# Nuclear receptor corepressor 1 (Ncor1), Mus musculus

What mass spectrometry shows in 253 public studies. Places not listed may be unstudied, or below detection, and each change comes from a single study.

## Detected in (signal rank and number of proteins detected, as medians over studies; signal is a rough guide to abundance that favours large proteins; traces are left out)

Th17 cells	no. 450 of 6000 (1 study)
naive CD4+ T cells	no. 690 of 4200 (2 studies, 400 to 980)
induced regulatory T cells	no. 660 of 3800 (1 study)
lineage-negative bone marrow cells	no. 730 of 4000 (1 study)
lymph node T cells	no. 1200 of 7000 (1 study)
activated CD4+ T cells	no. 1100 of 4600 (2 studies, 1000 to 1100)
preMegE bone marrow progenitors	no. 1000 of 4200 (1 study)
blood progenitor cells	no. 1600 of 8300 (1 study)
T cells	no. 1400 of 6100 (3 studies, 1200 to 3500)
blood myeloid cells	no. 1400 of 6000 (1 study)
posterior presomitic mesoderm	no. 1600 of 7400 (1 study)
colon epithelium (Mus musculus with Citrobacter rodentium)	no. 1500 of 6300 (1 study)
preCFU-E bone marrow progenitors	no. 1300 of 4400 (1 study)
Th2 cells	no. 1600 of 7200 (2 studies, 1600 to 1700)
abscess interface (Mus musculus with Staphylococcus aureus)	no. 980 of 2200 (1 study)
somites	no. 1800 of 7500 (1 study)
AML cells	no. 1600 of 5600 (1 study)
B cells	no. 1700 of 6000 (3 studies, 240 to 2500)
embryo head	no. 1900 of 7400 (1 study)
anterior presomitic mesoderm	no. 1900 of 7500 (1 study)
spleen B cells	no. 1700 of 5900 (2 studies, 1500 to 1900)
colon epithelial cells	no. 1700 of 5800 (4 studies, 1200 to 2900)
kidney cortex	no. 970 of 1800 (1 study)
Ba/F3 cells	no. 1700 of 5300 (2 studies, 1600 to 1800)
naive CD8+ T cells	no. 1600 of 4700 (2 studies, 1600 to 1700)
bone marrow-derived macrophages	no. 2100 of 7800 (3 studies, 950 to 3900)
thymus	no. 2100 of 7800 (3 studies, 1800 to 3400)
cytotoxic T cells	no. 2000 of 6600 (5 studies, 530 to 3000)
activated B cells	no. 2200 of 7800 (2 studies, 1900 to 2500)
CD8+ T cells	no. 2000 of 6600 (13 studies, middle half 1500 to 3100)
MIN6 cells	no. 2300 of 8300 (1 study)
cortical neurons	no. 2100 of 6700 (2 studies, 2000 to 2200)
retina	no. 2000 of 6100 (5 studies, 1400 to 3600)
natural killer cells	no. 1800 of 4600 (1 study)
bone marrow inflammatory monocytes	no. 2200 of 6700 (1 study)
CD4+ T cells	no. 2200 of 7100 (7 studies, 1000 to 3900)
activated splenocytes	no. 1900 of 5000 (1 study)
intestinal organoids	no. 1800 of 4600 (1 study)
ML-1 cells	no. 2200 of 7000 (1 study)
cortical neurons (Mus musculus with West Nile virus)	no. 1900 of 4800 (1 study)
mast cells	no. 2300 of 6600 (1 study)
head	no. 2200 of 5800 (1 study)
cortical GFP-negative cells	no. 2000 of 4700 (1 study)
glomeruli	no. 3000 of 9700 (1 study)
pancreatic cancer cells	no. 2600 of 7100 (1 study)
bone marrow pro/pre-B cells	no. 2000 of 4200 (1 study)
Hoxb8 progenitor cells	no. 2200 of 4800 (1 study)
bone marrow neutrophils	no. 2000 of 3800 (2 studies, 1600 to 2300)
blood basophils	no. 2000 of 3700 (1 study)
iKras PDAC cells	no. 2300 of 5100 (1 study)
fibroblasts	no. 2600 of 6400 (2 studies, 1400 to 3800)
intestinal crypts	no. 2100 of 4100 (1 study)
MutuDC cells	no. 2600 of 6400 (1 study)
E0771 cells	no. 2600 of 6000 (1 study)
ovary	no. 3000 of 7900 (1 study)
spleen T cells	no. 1900 of 3300 (1 study)
peritoneal exudate cells	no. 2300 of 4700 (1 study)
mammary tumor cells	no. 1800 of 2700 (1 study)
femur	no. 2700 of 6200 (1 study)
aorta	no. 2400 of 4800 (1 study)
round spermatids	no. 2900 of 7000 (1 study)
MH22a cells	no. 2800 of 6300 (1 study)
jejunum	no. 2900 of 6700 (2 studies, 300 to 5500)
spermatocytes	no. 3000 of 7000 (1 study)
lung neutrophils	no. 2300 of 4000 (2 studies, 2100 to 2400)
embryonic stem cells	no. 2600 of 5300 (18 studies, middle half 2400 to 3000)
γδT17 cells	no. 2900 of 6100 (1 study)
embryo	no. 2800 of 5700 (1 study)
mIMCD-3 cells	no. 2600 of 5100 (2 studies, 2500 to 2800)
embryonic fibroblasts	no. 3100 of 6700 (10 studies, middle half 2200 to 3900)
pelvis	no. 2900 of 6100 (1 study)
hippocampus	no. 3100 of 6700 (3 studies, 3000 to 3600)
immortalized bone marrow-derived macrophages	no. 2700 of 5100 (3 studies, 1400 to 3900)
IMG microglial cells	no. 3400 of 7700 (2 studies, 2300 to 4500)
small intestine	no. 3000 of 6000 (2 studies, 3000 to 3100)
heart	no. 3000 of 5700 (2 studies, 1800 to 4100)
testis	no. 3700 of 8500 (4 studies, 1800 to 5700)
cerebral cortex	no. 3200 of 6500 (4 studies, 1200 to 5600)
lung	no. 3200 of 6300 (9 studies, middle half 2500 to 4100)
peritoneal mast cells	no. 2800 of 4700 (1 study)
brain	no. 3900 of 9400 (3 studies, 3500 to 4900)
lung fibroblasts	no. 3400 of 7100 (1 study)
marginal zone B cells	no. 2900 of 4900 (1 study)
splenic marginal zone B cells	no. 2900 of 4900 (1 study)
B16-F10 cells	no. 3500 of 7400 (1 study)
leukemia stem cells	no. 3200 of 6100 (2 studies, 2200 to 4200)
bone marrow monocytes	no. 2700 of 4200 (1 study)
forearm bone	no. 3300 of 6400 (1 study)
spleen	no. 3500 of 7000 (10 studies, middle half 2300 to 4300)
forebrain	no. 3700 of 7600 (1 study)
spinal cord macrophages	no. 4000 of 8400 (1 study)
T-cell blasts	no. 2800 of 4100 (1 study)
spinal cord neural stem cells	no. 3200 of 5400 (1 study)
liver	no. 3600 of 6200 (18 studies, middle half 2700 to 3800)
liver sinusoidal endothelial cells	no. 3600 of 6500 (1 study)
CGR8 cells	no. 3500 of 6000 (1 study)
hepatoma cells	no. 4200 of 8600 (1 study)
microglia	no. 3700 of 6700 (6 studies, 2400 to 4100)
pluripotent stem cells	no. 3900 of 7000 (1 study)
RAW264.7 cells	no. 3700 of 6200 (1 study)
LM3 cells	no. 3600 of 5800 (1 study)
brown adipose tissue	no. 3700 of 6000 (4 studies, 2300 to 5400)
lung adenocarcinoma cells	no. 3500 of 5500 (1 study)
cerebellum	no. 3400 of 5000 (2 studies, 2200 to 4600)
pancreatic epithelial cells	no. 3500 of 5400 (1 study)
proximal colon	no. 3700 of 5900 (1 study)
immortalized macrophages	no. 3400 of 4900 (1 study)
gastruloids	no. 3400 of 5000 (1 study)
kidney	no. 4000 of 6800 (5 studies, 3200 to 5400)
hepatocytes	no. 4200 of 7600 (3 studies, 2400 to 5200)
visceral adipose tissue	no. 3900 of 6300 (2 studies, 2700 to 5200)
intestine	no. 4400 of 7800 (2 studies, 3700 to 5100)
ileum	no. 3900 of 6100 (1 study)
Neuro-2a cells	no. 4200 of 7200 (2 studies, 3700 to 4800)
distal colon	no. 3900 of 6000 (1 study)
pancreas	no. 4500 of 7900 (1 study)
BMA3.1A7 cells	no. 3800 of 5500 (1 study)
pancreatic islets	no. 4700 of 8500 (2 studies, 4600 to 4900)
NIH-3T3 cells	no. 4300 of 6800 (3 studies, 2100 to 4400)
hematopoietic progenitor cells	no. 4200 of 6600 (1 study)
large intestine	no. 4400 of 7300 (1 study)
stomach	no. 4600 of 7700 (3 studies, 3500 to 5800)
glomerulus	no. 4200 of 6300 (3 studies, 3900 to 4300)
astrocytes	no. 4400 of 6800 (2 studies, 4100 to 4600)
spermatogonia	no. 4500 of 7300 (1 study)
subcutaneous adipose tissue	no. 5000 of 8700 (1 study)
kidney tubules	no. 4400 of 6600 (1 study)
neuroblastoma tumor	no. 5000 of 8200 (2 studies, 4000 to 5900)
adipose tissue	no. 4500 of 6500 (1 study)
intestinal epithelial cells	no. 4800 of 7300 (1 study)
thoracic aorta	no. 5200 of 7900 (1 study)
colon	no. 5300 of 8200 (2 studies, 4400 to 6200)
spinal cord stem cell cultures	no. 5200 of 7700 (1 study)
C2C12 cells	no. 5000 of 7200 (1 study)
primary neurons	no. 5600 of 9200 (1 study)
thalamus	no. 6100 of 8800 (1 study)

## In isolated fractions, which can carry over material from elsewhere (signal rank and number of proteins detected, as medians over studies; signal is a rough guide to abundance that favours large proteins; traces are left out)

liver, nucleus	no. 370 of 2800 (1 study)
early differentiated embryonic stem cells, chromatin	no. 800 of 4200 (1 study)
embryonic stem cells, chromatin	no. 1200 of 5600 (2 studies, 780 to 1700)
epiblast stem cells, chromatin	no. 1100 of 4000 (1 study)
embryonic stem cells, nuclear extract	no. 1100 of 3800 (1 study)
C2C12 cells, nucleus	no. 1400 of 5800 (1 study)

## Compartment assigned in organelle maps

nucleus, including nuclear pore complex	cortical neurons

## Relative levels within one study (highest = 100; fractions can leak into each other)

microglia 100, BV-2 cells 7, cultured microglia 2
fractions of neural stem cells: nucleus 100, whole 46, cytosol 34

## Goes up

EpCAM+ colonic epithelial cells sorted from distal colon of C57BL/6 mice; wild-type C. rodentium-attached cells (6 dpi) vs uninfected: 1.4× (n=3)
EpCAM+ colonic epithelial cells sorted from distal colon of C57BL/6 mice; CRM12 C. rodentium-attached cells (6 dpi) vs uninfected: 1.4× (n=3)
mouse embryonic stem cell-derived gastruloids; 96 h vs 0 h: 1.6× (n=3)
mouse embryonic stem cell-derived gastruloids; 120 h vs 0 h: 1.9× (n=3)
immortalized bone-marrow-derived macrophages from mice; Pam3CSK4 priming then transfected Kdo2-lipid A vs untreated: 1.5× (n=3)
intestinal epithelial cells isolated from the colon of mice; wild-type Citrobacter rodentium infection vs uninfected: 1.5× (n=2)

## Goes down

cytoplasmic fraction of bone marrow cells from INR leukemic mice co-cultured with bone marrow endothelial cells; Compound 27 Elovl1 inhibitor (5 days) vs vehicle: 1.5× (n=3)
membrane fraction of bone marrow cells from INR leukemic mice co-cultured with bone marrow endothelial cells; Compound 27 Elovl1 inhibitor (7 days) vs vehicle: 2.4× (n=3)
cultured Kras-driven mouse cancer cells (PMXS vector control line); interferon gamma vs untreated: 1.4× (n=3)
primary CD4+ T cells from mice transduced with an empty vector; CD3/CD28 activation for 48 h vs non-stimulated, empty vector: 1.6× (n=4)
mouse embryonic stem cells (E14TG2a) differentiated towards epiblast-like cells; 72 h of epiblast-like cell induction vs untreated: 2× (n=4)
neutrophils differentiated from mouse Hoxb8 cells for 4 days vs mouse Hoxb8 cell-derived progenitors, before differentiation; day 4 neutrophils vs day 0 progenitors, control cells: 2.1× (n=3)
immortalized mouse macrophages (wild type); LPS (6 h) vs untreated: 2.9× (n=3)
immortalized mouse macrophages (wild type); LPS (24 h) vs untreated: 2.5× (n=3)
immortalized mouse macrophages with CRISPR MARCKS knockout; LPS (6 h) vs untreated, in MARCKS knockout cells: 2.5× (n=3)
immortalized mouse macrophages with CRISPR MARCKS knockout; LPS (24 h) vs untreated, in MARCKS knockout cells: 3.2× (n=3)
kidney of C57BL/6J mice; 4 weeks vs 1 week of age: 1.5× (n=10)
cultured primary mouse mast cells; IgE, IL-4 and IL-33 vs untreated: 1.5× (n=4)
primary hepatocytes isolated from liver of adult male C57BL/6NTac mice and 2D-cultured vs liver of adult male C57BL/6NTac mice; 24 h 2D culture of primary hepatocytes vs whole liver: 1.7× (n=8)
sorted male germ cells from mouse testis; zygotene vs leptotene spermatocytes: 2× (n=3)

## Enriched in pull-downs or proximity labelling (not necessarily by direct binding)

anti-HA pull-downs from mouse B3 pre-B cells; HA-IKZF1 wild-type pull-down vs control cells pull-down: 16× (n=3)
BioID streptavidin pull-downs from cultured mouse cortical neurons; MECP2 BioID pull-down vs luciferase BioID control: 3.3× (n=3)
streptavidin pull-downs from mouse embryonic stem cells stably expressing BirA* fusion proteins; BirA*-LSD1 pull-down vs BirA*-NLS, before retinoic acid: 2× (n=4)
streptavidin pull-downs from mouse embryonic stem cells stably expressing BirA* fusion proteins; BirA*-LSD1 pull-down vs BirA*-NLS, retinoic acid for 24 h: 2.9× (n=4)
streptavidin pull-downs from mouse embryonic stem cells stably expressing BirA* fusion proteins; BirA*-LSD1 pull-down vs BirA*-NLS, retinoic acid for 66 h: 2.4× (n=4)
control-antibody and anti-ESRRB chromatin immunoprecipitates from crosslinked mouse E14 embryonic stem cells; anti-ESRRB IP vs control antibody IP, asynchronous cells: quantified only in Asyn ESRRB IP (n=3)
streptavidin pull-downs from mouse embryonic stem cells expressing a p300 proximity-labelling fusion; biotin-labelled p300 proximity pull-down vs no-biotin control: quantified only in Plus biotin (n=6)
EU-RNA click-chemistry pull-downs from mouse embryonic stem cells; EU-labelled vs no-EU control, 0 h of NANOG degradation: quantified only in EU 0 h (n=3)
EU-RNA click-chemistry pull-downs from mouse embryonic stem cells; EU-labelled vs no-EU control, 2 h of NANOG degradation: quantified only in EU 2 h (n=3)
streptavidin pull-downs from mouse gastruloids expressing a p300 proximity-labelling fusion; biotin-labelled p300 proximity pull-down vs no-biotin control: 5.4× (n=3)
immunoprecipitates from liver nuclear extracts of mice; anti-PER2 immunoprecipitation vs IgG control, wild-type extract: 2× (n=2)
ChIP pull-downs of crosslinked chromatin from mouse liver; TRF2 ChIP vs IgG ChIP: 4× (n=4)
anti-TBL1XR1 pull-downs from mouse MIN6 insulinoma cells vs anti-FLAG control pull-downs from mouse MIN6 insulinoma cells; anti-TBL1XR1 pull-down vs anti-FLAG control pull-down: 3.8× (n=4)
streptavidin pull-downs of TurboID-biotinylated proteins from mouse N2a neuroblastoma cells stably expressing TurboID, labelled with 50 µM biotin for 30 min; BIN1 isoform 1-TurboID vs cytosolic TurboID proximity labeling: 2.2× (n=3)

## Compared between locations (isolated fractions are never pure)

Mus musculus; GFP-positive interneurons vs GFP-negative cells, both sham: 2× lower (n=6)
FACS-sorted cells from mouse embryonic stem cell-derived gastruloids; RFP-positive vs reporter-negative cells: 1.7× lower (n=3)
Mus musculus nuclear extract; lung vs liver, ZT7: 1.7× lower (n=3)
mouse neural stem cells; nucleus vs whole cell input: 2.1× higher (n=4)
mouse neural stem cells; nucleus vs cytosol: 2.8× higher (n=4)
Mus musculus; epithelial cell-enriched fraction vs whole jejunum tissue: 16× lower (n=9)

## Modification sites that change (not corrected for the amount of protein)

S1207 phosphorylation (Q60974): mouse 3T3-L1 adipocytes differentiated in culture; chronic insulin vs untreated, both insulin-stimulated: 1.5× higher (n=4)
S1207 phosphorylation (Q60974): mouse 3T3-L1 adipocytes differentiated in culture; TNF vs untreated, both insulin-stimulated: 1.8× higher (n=4)
S1207 phosphorylation (Q60974): mouse Ba/F3 pro-B cells expressing JAK2; JAK2 V617F vs wild-type JAK2, both untreated: 1.8× higher (n=4)
S1207 phosphorylation (Q60974): mouse Ba/F3 pro-B cells expressing JAK2; ruxolitinib and EPO vs EPO alone, wild-type JAK2: 1.6× higher (n=4)
S1207 phosphorylation (Q60974): mouse Ba/F3 pro-B cells expressing JAK2 V617F; Ybx1 shRNA knockdown vs non-targeting shRNA: 2× lower (n=4)
S1292 phosphorylation (Q60974): mouse Ba/F3 pro-B cells expressing JAK2; JAK2 V617F vs wild-type JAK2, both untreated: 12× lower (n=4)
S1292 phosphorylation (Q60974): mouse Ba/F3 pro-B cells expressing JAK2; EPO vs untreated, wild-type JAK2: 4.7× lower (n=4)
S1292 phosphorylation (Q60974): hippocampus of adult male C57BL/6N mice; pilocarpine-induced status epilepticus vs mock treatment, both 24 h after, diazepam given to both: 1.4× lower (n=4)
S1295 phosphorylation (Q60974): Erk1-knockout, Erk2-null mouse embryonic stem cells expressing analogue-sensitive Erk2 Q103A and inducible cRAF-ErT2; 1-NM-PP1 vs DMSO pretreatment, both with 4OHT induction: 2× higher (n=3)
S1318 phosphorylation (Q60974): hippocampus of adult male C57BL/6N mice; pilocarpine-induced status epilepticus vs mock treatment, both 4 h after, diazepam given to both: 1.4× lower (n=4)
S1333 phosphorylation (Q60974): mouse Ba/F3 pro-B cells expressing JAK2 V617F; Ybx1 shRNA knockdown vs non-targeting shRNA: 1.7× lower (n=4)
S1459 phosphorylation (Q60974): mouse Ba/F3 pro-B cells expressing JAK2; JAK2 V617F vs wild-type JAK2, both untreated: quantified only in V617F untreated (n=4)
S1481 phosphorylation (Q60974): mouse embryonic stem cells (E14TG2a) differentiated towards epiblast-like cells; 72 h of epiblast-like cell induction vs untreated: 2.7× lower (n=4)
S1482 phosphorylation (UID24505): mouse IB10 embryonic stem cells; 0.1 Gy X-rays vs unirradiated, 4 h after irradiation: 1.8× lower (n=6)
S1540 phosphorylation (Q60974): mouse 3T3-L1 adipocytes differentiated in culture; dexamethasone vs untreated, both insulin-stimulated: 2.3× higher (n=4)
S1540 phosphorylation (Q60974): mouse 3T3-L1 adipocytes differentiated in culture; dexamethasone vs untreated, both unstimulated: 2.1× higher (n=4)
S1550 phosphorylation (Q60974): mouse 3T3-L1 adipocytes differentiated in culture; dexamethasone vs untreated, both insulin-stimulated: 2.3× higher (n=4)
S1552 phosphorylation (Q60974): mouse 3T3-L1 adipocytes differentiated in culture; dexamethasone vs untreated, both unstimulated: 2.1× higher (n=4)
S1772 phosphorylation (Q60974): mouse 3T3-L1 adipocytes differentiated in culture; chronic insulin vs untreated, both insulin-stimulated: 1.5× higher (n=4)
S1772 phosphorylation (Q60974): mouse 3T3-L1 adipocytes differentiated in culture; dexamethasone vs untreated, both insulin-stimulated: 1.5× higher (n=4)
S1772 phosphorylation (Q60974): mouse Ba/F3 pro-B cells expressing JAK2; EPO vs untreated, wild-type JAK2: 3.3× lower (n=4)
S1772 phosphorylation (Q60974): mouse Ba/F3 pro-B cells expressing JAK2; ruxolitinib and EPO vs EPO alone, wild-type JAK2: 5.3× higher (n=4)
S1774 phosphorylation (Q60974): mouse 3T3-L1 adipocytes differentiated in culture; TNF vs untreated, both insulin-stimulated: 1.7× higher (n=4)
S1774 phosphorylation (Q60974): mouse 3T3-L1 adipocytes differentiated in culture; antimycin A vs untreated, both insulin-stimulated: 1.7× higher (n=4)
S1774 phosphorylation (Q60974): mouse Ba/F3 pro-B cells expressing JAK2; EPO vs untreated, wild-type JAK2: 1.7× lower (n=4)
S1774 phosphorylation (Q60974): mouse embryonic stem cells (E14TG2a) differentiated towards epiblast-like cells; 72 h of epiblast-like cell induction vs untreated: 4.4× lower (n=4)
S1993 phosphorylation (Q60974): mouse Ba/F3 pro-B cells expressing JAK2; EPO vs untreated, wild-type JAK2: 1.7× lower (n=4)
S1993 phosphorylation (Q60974): mouse Ba/F3 pro-B cells expressing JAK2; ruxolitinib and EPO vs EPO alone, wild-type JAK2: 2.1× higher (n=4)
S1993 phosphorylation (Q60974): mouse Ba/F3 cells expressing FLT3-ITD with the insertion in the juxtamembrane domain; quizartinib (24 h) vs untreated: 1.8× higher (n=4)
S1997 phosphorylation (Q60974): mouse Ba/F3 pro-B cells expressing JAK2; JAK2 V617F vs wild-type JAK2, both untreated: 1.9× higher (n=4)
S1997 phosphorylation (Q60974): mouse Ba/F3 pro-B cells expressing JAK2; ruxolitinib and EPO vs EPO alone, wild-type JAK2: 2× higher (n=4)
S1997 phosphorylation (Q60974): mouse Ba/F3 pro-B cells expressing JAK2 V617F; MEK inhibitor vs DMSO: 1.6× higher (n=4)
S2134 phosphorylation (Q60974): mouse Ba/F3 cells expressing FLT3-ITD with the insertion in the juxtamembrane domain; quizartinib (24 h) vs untreated: 1.5× higher (n=4)
S2165 phosphorylation (Q60974): mouse embryonic stem cells (E14TG2a) differentiated towards epiblast-like cells; 72 h of epiblast-like cell induction vs untreated: 2.8× lower (n=4)
S2196 phosphorylation (Q60974): mouse Ba/F3 pro-B cells expressing JAK2; ruxolitinib and EPO vs EPO alone, wild-type JAK2: 5.2× higher (n=4)
S2198 phosphorylation (Q60974): mouse Ba/F3 pro-B cells expressing JAK2; EPO vs untreated, wild-type JAK2: 1.8× lower (n=4)
S2198 phosphorylation (Q60974): mouse Ba/F3 pro-B cells expressing JAK2; ruxolitinib and EPO vs EPO alone, wild-type JAK2: 2.8× higher (n=4)
S2198 phosphorylation (Q60974): mouse embryonic stem cells (E14TG2a) differentiated towards epiblast-like cells; 72 h of epiblast-like cell induction vs untreated: 3.8× lower (n=4)
S2201 phosphorylation (Q60974): mouse 3T3-L1 adipocytes differentiated in culture; chronic insulin vs untreated, both insulin-stimulated: 1.7× higher (n=4)
S2201 phosphorylation (Q60974): Erk1-knockout, Erk2-null mouse embryonic stem cells expressing analogue-sensitive Erk2 Q103A and inducible cRAF-ErT2; 4OHT induction of cRAF-ErT2 (2 h) vs non-induced, both with DMSO: 1.8× lower (n=3)
S224 phosphorylation (Q60974): mouse Ba/F3 pro-B cells expressing JAK2; EPO vs untreated, wild-type JAK2: 1.7× lower (n=4)
S2267 phosphorylation (Q60974): mouse 3T3-L1 adipocytes differentiated in culture; insulin (100 nM, 10 min) vs no insulin, in dexamethasone-treated cells: quantified only in dex insulin (n=4)
S2267 phosphorylation (Q60974): mouse 3T3-L1 adipocytes differentiated in culture; insulin (100 nM, 10 min) vs no insulin, in MPQ-treated cells: quantified only in MPQ insulin (n=4)
S2329 phosphorylation (Q60974): mouse Ba/F3 pro-B cells expressing JAK2; EPO vs untreated, wild-type JAK2: quantified only in WT untreated (n=4)
S2348 phosphorylation (Q60974): mouse 3T3-L1 adipocytes differentiated in culture; insulin (100 nM, 10 min) vs no insulin, in control cells: 2.6× higher (n=6)
S2348 phosphorylation (Q60974): mouse 3T3-L1 adipocytes differentiated in culture; insulin (100 nM, 10 min) vs no insulin, in dexamethasone-treated cells: 1.8× higher (n=4)
S2348 phosphorylation (Q60974): mouse 3T3-L1 adipocytes differentiated in culture; insulin (100 nM, 10 min) vs no insulin, in TNF-treated cells: 2.1× higher (n=4)
S2348 phosphorylation (Q60974): mouse 3T3-L1 adipocytes differentiated in culture; insulin (100 nM, 10 min) vs no insulin, in MPQ-treated cells: 3.8× higher (n=4)
S2348 phosphorylation (Q60974): mouse 3T3-L1 adipocytes differentiated in culture; insulin (100 nM, 10 min) vs no insulin, in antimycin A-treated cells: 2.2× higher (n=4)
S2348 phosphorylation (Q60974): mouse Ba/F3 pro-B cells expressing JAK2; JAK2 V617F vs wild-type JAK2, both untreated: 2.1× higher (n=4)
S2348 phosphorylation (Q60974): mouse Ba/F3 pro-B cells expressing JAK2 V617F; Ybx1 shRNA knockdown vs non-targeting shRNA: 1.7× higher (n=4)
S2449 phosphorylation (Q60974): mouse Ba/F3 pro-B cells expressing JAK2; ruxolitinib and EPO vs EPO alone, wild-type JAK2: 1.7× higher (n=4)
S2449 phosphorylation (Q60974): mouse Ba/F3 pro-B cells expressing JAK2 V617F; Ybx1 shRNA knockdown vs non-targeting shRNA: 1.5× higher (n=4)
S2449 phosphorylation (Q60974): mouse embryonic stem cells (E14TG2a) differentiated towards epiblast-like cells; 72 h of epiblast-like cell induction vs untreated: 2.1× lower (n=4)
S2451 phosphorylation (Q60974): mouse Ba/F3 pro-B cells expressing JAK2; ruxolitinib and EPO vs EPO alone, wild-type JAK2: 1.7× higher (n=4)
S2451 phosphorylation (Q60974): mouse Ba/F3 pro-B cells expressing JAK2 V617F; Ybx1 shRNA knockdown vs non-targeting shRNA: 1.6× higher (n=4)
S2451 phosphorylation (Q60974): mouse embryonic stem cells (E14TG2a) differentiated towards epiblast-like cells; 72 h of epiblast-like cell induction vs untreated: 2.1× lower (n=4)
S509 phosphorylation (Q60974): 3T3-L1 adipocytes differentiated in culture from fibroblasts; insulin stimulation vs no insulin, both untreated: 2.8× higher (n=4)
S509 phosphorylation (Q60974): mouse 3T3-L1 adipocytes differentiated in culture; insulin (100 nM, 10 min) vs no insulin, in control cells: 4.4× higher (n=6)
S509 phosphorylation (Q60974): mouse 3T3-L1 adipocytes differentiated in culture; insulin (100 nM, 10 min) vs no insulin, in dexamethasone-treated cells: 3.3× higher (n=4)
S509 phosphorylation (Q60974): mouse 3T3-L1 adipocytes differentiated in culture; insulin (100 nM, 10 min) vs no insulin, in antimycin A-treated cells: 3.6× higher (n=4)
S509 phosphorylation (Q60974): mouse 3T3-L1 adipocytes differentiated in culture; TNF vs untreated, both insulin-stimulated: 1.7× lower (n=4)
S509 phosphorylation (Q60974): mouse 3T3-L1 adipocytes differentiated in culture; antimycin A vs untreated, both insulin-stimulated: 1.8× lower (n=4)
S509 phosphorylation (Q60974): mouse Ba/F3 pro-B cells expressing JAK2; JAK2 V617F vs wild-type JAK2, both untreated: quantified only in WT untreated (n=4)
S509 phosphorylation (Q60974): mouse Ba/F3 pro-B cells expressing JAK2 V617F; Ybx1 shRNA knockdown vs non-targeting shRNA: quantified only in shNT control (n=4)
S509 phosphorylation (Q60974): cultured hippocampal neurons from mouse embryos (DIV21); high KCl (56 mM, 5 min) vs low KCl (5.6 mM, 5 min): 1.5× higher (n=4)
S70 phosphorylation (Q60974): mouse 3T3-L1 adipocytes differentiated in culture; insulin (100 nM, 10 min) vs no insulin, in control cells: 5.6× higher (n=6)
S70 phosphorylation (Q60974): mouse 3T3-L1 adipocytes differentiated in culture; insulin (100 nM, 10 min) vs no insulin, in dexamethasone-treated cells: 5.1× higher (n=4)
S70 phosphorylation (Q60974): mouse 3T3-L1 adipocytes differentiated in culture; insulin (100 nM, 10 min) vs no insulin, in MPQ-treated cells: 6.8× higher (n=4)
S70 phosphorylation (Q60974): mouse 3T3-L1 adipocytes differentiated in culture; insulin (100 nM, 10 min) vs no insulin, in antimycin A-treated cells: 3.4× higher (n=4)
S70 phosphorylation (Q60974): mouse 3T3-L1 adipocytes differentiated in culture; chronic insulin vs untreated, both insulin-stimulated: 4.4× lower (n=4)
S779 phosphorylation (Q60974): mouse Ba/F3 pro-B cells expressing JAK2; ruxolitinib and EPO vs EPO alone, wild-type JAK2: 1.7× higher (n=4)
T1378 phosphorylation (Q60974): mouse Ba/F3 pro-B cells expressing JAK2; EPO vs untreated, wild-type JAK2: 2.8× lower (n=4)
T1378 phosphorylation (Q60974): mouse Ba/F3 pro-B cells expressing JAK2; ruxolitinib and EPO vs EPO alone, wild-type JAK2: 3.1× higher (n=4)
T1493 phosphorylation (Q60974): mouse 3T3-L1 adipocytes differentiated in culture; dexamethasone vs untreated, both insulin-stimulated: 1.9× higher (n=4)
T1493 phosphorylation (Q60974): mouse 3T3-L1 adipocytes differentiated in culture; dexamethasone vs untreated, both unstimulated: 1.9× higher (n=4)
T1667 phosphorylation (Q60974): mouse 3T3-L1 adipocytes differentiated in culture; chronic insulin vs untreated, both insulin-stimulated: 1.7× higher (n=4)
T1667 phosphorylation (Q60974): mouse 3T3-L1 adipocytes differentiated in culture; dexamethasone vs untreated, both insulin-stimulated: 1.6× higher (n=4)
T2409 phosphorylation (Q60974): mouse 3T3-L1 adipocytes differentiated in culture; chronic insulin vs untreated, both insulin-stimulated: 1.7× higher (n=4)